Title: Rmet_0176, Soluble lytic murein transglycosylase, Cupriavidus metallidurans [Q1LS14]

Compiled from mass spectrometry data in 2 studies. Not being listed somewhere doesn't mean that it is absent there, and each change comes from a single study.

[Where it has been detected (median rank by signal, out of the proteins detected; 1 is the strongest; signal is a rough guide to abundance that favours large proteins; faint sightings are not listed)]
cultured cells: rank 380 of 1900 (2 studies, 90 to 670)

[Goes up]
copper (5 days) vs untreated, in Cupriavidus metallidurans CH34 cells in mineral water: 6-fold (n=3)
copper ions (3 days) vs untreated, in Cupriavidus metallidurans CH34 cells in mineral water: 3.1-fold (n=3)
copper ions (4 days) vs untreated, in Cupriavidus metallidurans CH34 cells in mineral water: 3.9-fold (n=3)